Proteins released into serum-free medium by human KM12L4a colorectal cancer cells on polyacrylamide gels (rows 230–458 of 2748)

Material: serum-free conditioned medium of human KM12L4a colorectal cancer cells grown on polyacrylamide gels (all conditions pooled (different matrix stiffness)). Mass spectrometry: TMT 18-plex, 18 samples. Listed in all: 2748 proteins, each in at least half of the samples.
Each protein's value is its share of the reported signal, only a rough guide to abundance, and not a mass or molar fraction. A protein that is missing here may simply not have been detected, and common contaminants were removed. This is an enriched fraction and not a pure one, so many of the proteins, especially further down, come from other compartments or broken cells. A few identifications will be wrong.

230. MYOF Myoferlin [Q9NZM1] [0.11%]
231. RPLP0/RPLP0P6 Large ribosomal subunit protein uL10 [P05388] [0.11%]
232. CCT6A T-complex protein 1 subunit zeta [P40227] [0.1%]
233. RPS4X Small ribosomal subunit protein eS4, X isoform [P62701] [0.1%]
234. NONO Non-POU domain-containing octamer-binding protein [Q15233] [0.1%]
235. SERPINB1 Leukocyte elastase inhibitor [P30740] [0.1%]
236. SULF2 Extracellular sulfatase Sulf-2 [Q8IWU5] [0.1%]
237. AHNAK Neuroblast differentiation-associated protein AHNAK [Q09666] [0.1%]
238. GALNT2 Polypeptide N-acetylgalactosaminyltransferase 2 [Q10471] [0.1%]
239. RSL1D1 Ribosomal L1 domain-containing protein 1 [O76021] [0.1%]
240. RPL5 Large ribosomal subunit protein uL18 [P46777] [0.1%]
241. MDH2 Malate dehydrogenase, mitochondrial [P40926] [0.1%]
242. ARHGDIA Rho GDP-dissociation inhibitor 1 [P52565] [0.1%]
243. ANP32B Acidic leucine-rich nuclear phosphoprotein 32 family member B [Q92688] [0.1%]
244. PPT1 Palmitoyl-protein thioesterase 1 [P50897] [0.1%]
245. YARS1 Tyrosine--tRNA ligase, cytoplasmic [P54577] [0.1%]
246. LDHA L-lactate dehydrogenase A chain [P00338] [0.1%]
247. SNRNP200 U5 small nuclear ribonucleoprotein 200 kDa helicase [O75643] [0.1%]
248. CLIC1 Chloride intracellular channel protein 1 [O00299] [0.1%]
249. CSE1L Exportin-2 [P55060] [0.099%]
250. TPM4 Tropomyosin alpha-4 chain [P67936] [0.099%]
251. PHB1 Prohibitin 1 [P35232] [0.099%]
252. ADAM10 Disintegrin and metalloproteinase domain-containing protein 10 [O14672] [0.099%]
253. GOT2 Aspartate aminotransferase, mitochondrial [P00505] [0.098%]
254. TCP1 T-complex protein 1 subunit alpha [P17987] [0.098%]
255. RCC2 Protein RCC2 [Q9P258] [0.097%]
256. ALDH1A1 Aldehyde dehydrogenase 1A1 [P00352] [0.097%]
257. SPON1 Spondin-1 [Q9HCB6] [0.097%]
258. DDB1 DNA damage-binding protein 1 [Q16531] [0.097%]
259. PEBP1 Phosphatidylethanolamine-binding protein 1 [P30086] [0.097%]
260. HNRNPK Heterogeneous nuclear ribonucleoprotein K [P61978] [0.097%]
261. CORO1C Coronin-1C [Q9ULV4] [0.096%]
262. DDX39B Spliceosome RNA helicase DDX39B [Q13838] [0.096%]
263. PSMA4 Proteasome subunit alpha type-4 [P25789] [0.096%]
264. PCNA Proliferating cell nuclear antigen [P12004] [0.094%]
265. EIF3C/EIF3CL Eukaryotic translation initiation factor 3 subunit C [Q99613] [0.094%]
266. STMN1 Stathmin [P16949] [0.093%]
267. GSPT1/GSPT2 Eukaryotic peptide chain release factor GTP-binding subunit ERF3A [P15170] [0.093%]
268. XPNPEP1 Xaa-Pro aminopeptidase 1 [Q9NQW7] [0.093%]
269. EIF3I Eukaryotic translation initiation factor 3 subunit I [Q13347] [0.093%]
270. NARS1 Asparagine--tRNA ligase, cytoplasmic [O43776] [0.092%]
271. RPL13 Large ribosomal subunit protein eL13 [P26373] [0.092%]
272. PSAT1 Phosphoserine aminotransferase [Q9Y617] [0.092%]
273. SMC3 Structural maintenance of chromosomes protein 3 [Q9UQE7] [0.091%]
274. RBMX RNA-binding motif protein, X chromosome [P38159] [0.091%]
275. LUC7L2 Putative RNA-binding protein Luc7-like 2 [Q9Y383] [0.091%]
276. DDX21 Nucleolar RNA helicase 2 [Q9NR30] [0.091%]
277. EIF4G1 Eukaryotic translation initiation factor 4 gamma 1 [Q04637] [0.091%]
278. DPP4 Dipeptidyl peptidase 4 [P27487] [0.09%]
279. SOD2 Superoxide dismutase [Mn], mitochondrial [P04179] [0.09%]
280. GOLM1 Golgi membrane protein 1 [Q8NBJ4] [0.09%]
281. DHX9 ATP-dependent RNA helicase A [Q08211] [0.089%]
282. ADAM9 Disintegrin and metalloproteinase domain-containing protein 9 [Q13443] [0.089%]
283. RBBP7 Histone-binding protein RBBP7 [Q16576] [0.089%]
284. AARS1 Alanine--tRNA ligase, cytoplasmic [P49588] [0.089%]
285. ADGRG6 Adhesion G-protein coupled receptor G6 [Q86SQ4] [0.088%]
286. RPL6 Large ribosomal subunit protein eL6 [Q02878] [0.088%]
287. PREP Prolyl endopeptidase [P48147] [0.088%]
288. RAB1A Ras-related protein Rab-1A [P62820] [0.088%]
289. WARS1 Tryptophan--tRNA ligase, cytoplasmic [P23381] [0.088%]
290. FABP5 Fatty acid-binding protein 5 [Q01469] [0.088%]
291. PHB2 Prohibitin-2 [Q99623] [0.087%]
292. SF3B2 Splicing factor 3B subunit 2 [Q13435] [0.087%]
293. COLGALT1 Procollagen galactosyltransferase 1 [Q8NBJ5] [0.087%]
294. H2AX/H2AC1/H2AC21 Histone H2AX [P16104] [0.087%]
295. PAM Peptidyl-glycine alpha-amidating monooxygenase [P19021] [0.087%]
296. UPF1 Regulator of nonsense transcripts 1 [Q92900] [0.087%]
297. MYDGF Myeloid-derived growth factor [Q969H8] [0.087%]
298. TARS1 Threonine--tRNA ligase 1, cytoplasmic [P26639] [0.086%]
299. SND1 Staphylococcal nuclease domain-containing protein 1 [Q7KZF4] [0.086%]
300. XPO1 Exportin-1 [O14980] [0.085%]
301. SUB1 Activated RNA polymerase II transcriptional coactivator p15 [P53999] [0.085%]
302. LTA4H Leukotriene A-4 hydrolase [P09960] [0.085%]
303. AGR2 Anterior gradient protein 2 homolog [O95994] [0.085%]
304. LARS1 Leucine--tRNA ligase, cytoplasmic [Q9P2J5] [0.084%]
305. PSMA1 Proteasome subunit alpha type-1 [P25786] [0.084%]
306. PFKP ATP-dependent 6-phosphofructokinase, platelet type [Q01813] [0.084%]
307. SRRT Serrate RNA effector molecule homolog [Q9BXP5] [0.081%]
308. SORD Sorbitol dehydrogenase [Q00796] [0.081%]
309. CDH1 Cadherin-1 [P12830] [0.08%]
310. SMPDL3A Cyclic GMP-AMP phosphodiesterase SMPDL3A [Q92484] [0.08%]
311. PAICS Bifunctional phosphoribosylaminoimidazole carboxylase/phosphoribosylaminoimidazole succinocarboxamide synthetase [P22234] [0.08%]
312. PFN1 Profilin-1 [P07737] [0.079%]
313. SLK STE20-like serine/threonine-protein kinase [Q9H2G2] [0.079%]
314. TGOLN2 Trans-Golgi network integral membrane protein 2 [O43493] [0.079%]
315. CTNNA1 Catenin alpha-1 [P35221] [0.079%]
316. THOP1 Thimet oligopeptidase [P52888] [0.079%]
317. CAST Calpastatin [P20810] [0.079%]
318. SF3B3 Splicing factor 3B subunit 3 [Q15393] [0.078%]
319. TTC1 Tetratricopeptide repeat protein 1 [Q99614] [0.078%]
320. CANT1 Soluble calcium-activated nucleotidase 1 [Q8WVQ1] [0.078%]
321. PPP2R1A Serine/threonine-protein phosphatase 2A 65 kDa regulatory subunit A alpha isoform [P30153] [0.078%]
322. ANXA3 Annexin A3 [P12429] [0.078%]
323. RPSA Small ribosomal subunit protein uS2 [P08865] [0.078%]
324. KIF5B Kinesin-1 heavy chain [P33176] [0.077%]
325. PRPF8 Pre-mRNA-processing-splicing factor 8 [Q6P2Q9] [0.077%]
326. SUPT16H FACT complex subunit SPT16 [Q9Y5B9] [0.077%]
327. AP2B1 AP-2 complex subunit beta [P63010] [0.077%]
328. NUMA1 Nuclear mitotic apparatus protein 1 [Q14980] [0.077%]
329. APLP2 Amyloid beta precursor like protein 2 [Q06481] [0.077%]
330. GSR Glutathione reductase, mitochondrial [P00390] [0.076%]
331. CBX3 Chromobox protein homolog 3 [Q13185] [0.076%]
332. ANP32A Acidic leucine-rich nuclear phosphoprotein 32 family member A [P39687] [0.076%]
333. PRDX6 Peroxiredoxin-6 [P30041] [0.076%]
334. EIF4B Eukaryotic translation initiation factor 4B [P23588] [0.075%]
335. ACTR3 Actin-related protein 3 [P61158] [0.075%]
336. TIMP2 Metalloproteinase inhibitor 2 [P16035] [0.075%]
337. EIF2S1 Eukaryotic translation initiation factor 2 subunit 1 [P05198] [0.075%]
338. SDC4 Syndecan-4 [P31431] [0.075%]
339. PCBP2 Poly(rC)-binding protein 2 [Q15366] [0.075%]
340. APEH Acylamino-acid-releasing enzyme [P13798] [0.075%]
341. RPL37 Large ribosomal subunit protein eL37 [P61927] [0.075%]
342. LAP3 Cytosol aminopeptidase [P28838] [0.074%]
343. RPL26/RPL26L1 Large ribosomal subunit protein uL24 [P61254] [0.074%]
344. ECH1 Delta(3,5)-Delta(2,4)-dienoyl-CoA isomerase, mitochondrial [Q13011] [0.074%]
345. DDX17 Probable ATP-dependent RNA helicase DDX17 [Q92841] [0.074%]
346. NAA15 N-alpha-acetyltransferase 15, NatA auxiliary subunit [Q9BXJ9] [0.073%]
347. H2AC14/H2AC12/H2AC18/… Histone H2A type 1-J [Q99878] [0.073%]
348. BSG Basigin [P35613] [0.073%]
349. DBI Acyl-CoA-binding protein [P07108] [0.073%]
350. EIF3B Eukaryotic translation initiation factor 3 subunit B [P55884] [0.073%]
351. TPP1 Tripeptidyl-peptidase 1 [O14773] [0.073%]
352. HNRNPA3 Heterogeneous nuclear ribonucleoprotein A3 [P51991] [0.073%]
353. ALDH3A1 Aldehyde dehydrogenase, dimeric NADP-preferring [P30838] [0.073%]
354. SIAE Sialate O-acetylesterase [Q9HAT2] [0.072%]
355. LGALS4 Galectin-4 [P56470] [0.072%]
356. DAG1 Dystroglycan 1 [Q14118] [0.072%]
357. RPL17 Large ribosomal subunit protein uL22 [P18621] [0.071%]
358. DNASE2 Deoxyribonuclease-2-alpha [O00115] [0.07%]
359. GGCT Gamma-glutamylcyclotransferase [O75223] [0.07%]
360. SF3A1 Splicing factor 3A subunit 1 [Q15459] [0.07%]
361. TUFM Elongation factor Tu, mitochondrial [P49411] [0.07%]
362. COTL1 Coactosin-like protein [Q14019] [0.069%]
363. HMGN3 High mobility group nucleosome-binding domain-containing protein 3 [Q15651] [0.069%]
364. ITGA6 Integrin alpha-6 [P23229] [0.069%]
365. PSME1 Proteasome activator complex subunit 1 [Q06323] [0.069%]
366. RPL36A/RPL36AL Large ribosomal subunit protein eL42 [P83881] [0.069%]
367. PTBP1 Polypyrimidine tract-binding protein 1 [P26599] [0.069%]
368. COPB2 Coatomer subunit beta' [P35606] [0.069%]
369. SLC25A5/SLC25A6 ADP/ATP translocase 2 [P05141] [0.069%]
370. RPS25 Small ribosomal subunit protein eS25 [P62851] [0.069%]
371. DHX15 ATP-dependent RNA helicase DHX15 [O43143] [0.069%]
372. H1-2 Histone H1.2 [P16403] [0.068%]
373. H1-3 Histone H1.3 [P16402] [0.068%]
374. H3C15/H3-4/H3C1 Histone H3.2 [Q71DI3] [0.067%]
375. GCN1 Stalled ribosome sensor GCN1 [Q92616] [0.067%]
376. TMSB4X Thymosin beta-4 [P62328] [0.067%]
377. RPL10 Large ribosomal subunit protein uL16 [P27635] [0.066%]
378. RPL11 Large ribosomal subunit protein uL5 [P62913] [0.066%]
379. PGM1 Phosphoglucomutase-1 [P36871] [0.066%]
380. TINAGL1 Tubulointerstitial nephritis antigen-like [Q9GZM7] [0.066%]
381. KARS1 Lysine--tRNA ligase [Q15046] [0.066%]
382. TPM3 Tropomyosin alpha-3 chain [P06753] [0.066%]
383. DDX5 Probable ATP-dependent RNA helicase DDX5 [P17844] [0.066%]
384. PDCD5 Programmed cell death protein 5 [O14737] [0.065%]
385. RPL7 Large ribosomal subunit protein uL30 [P18124] [0.065%]
386. RPL21 Large ribosomal subunit protein eL21 [P46778] [0.065%]
387. LAMC2 Laminin subunit gamma-2 [Q13753] [0.065%]
388. TXNDC5 Thioredoxin domain-containing protein 5 [Q8NBS9] [0.065%]
389. HK1 Hexokinase-1 [P19367] [0.065%]
390. SNRPD2 Small nuclear ribonucleoprotein Sm D2 [P62316] [0.065%]
391. TPR Nucleoprotein TPR [P12270] [0.065%]
392. TBCA Tubulin-specific chaperone A [O75347] [0.065%]
393. CLU Clusterin [P10909] [0.065%]
394. COL1A1 Collagen alpha-1(I) chain [P02452] [0.064%]
395. HMGN4 High mobility group nucleosome-binding domain-containing protein 4 [O00479] [0.064%]
396. COL6A1 Collagen alpha-1(VI) chain [P12109] [0.064%]
397. HSD17B4 Peroxisomal multifunctional enzyme type 2 [P51659] [0.064%]
398. KTN1 Kinectin [Q86UP2] [0.064%]
399. UQCRC2 Cytochrome b-c1 complex subunit 2, mitochondrial [P22695] [0.064%]
400. NOP2 28S rRNA (cytosine(4447)-C(5))-methyltransferase [P46087] [0.064%]
401. SNRPN/SNRPB Small nuclear ribonucleoprotein-associated protein N [P63162] [0.063%]
402. PRKDC DNA-dependent protein kinase catalytic subunit [P78527] [0.063%]
403. FSCN1 Fascin [Q16658] [0.063%]
404. ALDH9A1 4-trimethylaminobutyraldehyde dehydrogenase [P49189] [0.063%]
405. RANGAP1 Ran GTPase-activating protein 1 [P46060] [0.063%]
406. RPL19 Large ribosomal subunit protein eL19 [P84098] [0.062%]
407. MCM4 DNA replication licensing factor MCM4 [P33991] [0.062%]
408. NIBAN2 Protein Niban 2 [Q96TA1] [0.062%]
409. HNRNPL Heterogeneous nuclear ribonucleoprotein L [P14866] [0.062%]
410. COPA Coatomer subunit alpha [P53621] [0.062%]
411. MANF Mesencephalic astrocyte-derived neurotrophic factor [P55145] [0.062%]
412. RALY RNA-binding protein Raly [Q9UKM9] [0.062%]
413. RPS16 Small ribosomal subunit protein uS9 [P62249] [0.062%]
414. CLTA Clathrin light chain A [P09496] [0.06%]
415. VDAC2 Non-selective voltage-gated ion channel VDAC2 [P45880] [0.06%]
416. DNAJA1 DnaJ homolog subfamily A member 1 [P31689] [0.06%]
417. ADH5 Alcohol dehydrogenase class-3 [P11766] [0.06%]
418. CTSV Cathepsin L2 [O60911] [0.06%]
419. LCN2 Neutrophil gelatinase-associated lipocalin [P80188] [0.06%]
420. PSMB6 Proteasome subunit beta type-6 [P28072] [0.06%]
421. MAGOHB Protein mago nashi homolog 2 [Q96A72] [0.06%]
422. DPYSL2 Dihydropyrimidinase-related protein 2 [Q16555] [0.06%]
423. EDF1 Endothelial differentiation-related factor 1 [O60869] [0.06%]
424. PTGFRN Prostaglandin F2 receptor negative regulator [Q9P2B2] [0.06%]
425. CARS1 Cysteine--tRNA ligase, cytoplasmic [P49589] [0.06%]
426. ATP5IF1 ATPase inhibitor, mitochondrial [Q9UII2] [0.06%]
427. SEPTIN2 Septin-2 [Q15019] [0.059%]
428. IGFBP2 Insulin-like growth factor-binding protein 2 [P18065] [0.059%]
429. PRMT1 Protein arginine N-methyltransferase 1 [Q99873] [0.059%]
430. PGM2 Phosphopentomutase [Q96G03] [0.058%]
431. IPO5 Importin-5 [O00410] [0.058%]
432. RPS15A Small ribosomal subunit protein uS8 [P62244] [0.058%]
433. SRSF3 Serine/arginine-rich splicing factor 3 [P84103] [0.058%]
434. MACROH2A1 Core histone macro-H2A.1 [O75367] [0.058%]
435. RAN GTP-binding nuclear protein Ran [P62826] [0.058%]
436. PSMD2 26S proteasome non-ATPase regulatory subunit 2 [Q13200] [0.057%]
437. RUVBL2 RuvB-like 2 [Q9Y230] [0.057%]
438. LRPPRC Leucine-rich PPR motif-containing protein, mitochondrial [P42704] [0.057%]
439. UGGT1 UDP-glucose:glycoprotein glucosyltransferase 1 [Q9NYU2] [0.057%]
440. YWHAH 14-3-3 protein eta [Q04917] [0.057%]
441. CHMP4B Charged multivesicular body protein 4b [Q9H444] [0.057%]
442. SF3B1 Splicing factor 3B subunit 1 [O75533] [0.057%]
443. GAA Lysosomal alpha-glucosidase [P10253] [0.057%]
444. GLOD4 Glyoxalase domain-containing protein 4 [Q9HC38] [0.057%]
445. EIF2S3/EIF2S3B Eukaryotic translation initiation factor 2 subunit 3 [P41091] [0.057%]
446. AK2 Adenylate kinase 2, mitochondrial [P54819] [0.057%]
447. RPS19 Small ribosomal subunit protein eS19 [P39019] [0.057%]
448. PSMA2 Proteasome subunit alpha type-2 [P25787] [0.056%]
449. GSN Gelsolin [P06396] [0.056%]
450. GLB1 Beta-galactosidase [P16278] [0.056%]
451. ITGB4 Integrin beta-4 [P16144] [0.056%]
452. JUP Junction plakoglobin [P14923] [0.056%]
453. DARS1 Aspartate--tRNA ligase, cytoplasmic [P14868] [0.056%]
454. DDX10 Probable ATP-dependent RNA helicase DDX10 [Q13206] [0.056%]
455. MCM2 DNA replication licensing factor MCM2 [P49736] [0.055%]
456. BCLAF1 Bcl-2-associated transcription factor 1 [Q9NYF8] [0.055%]
457. LIPA Lysosomal acid lipase/cholesteryl ester hydrolase [P38571] [0.055%]
458. RPL18A Large ribosomal subunit protein eL20 [Q02543] [0.055%]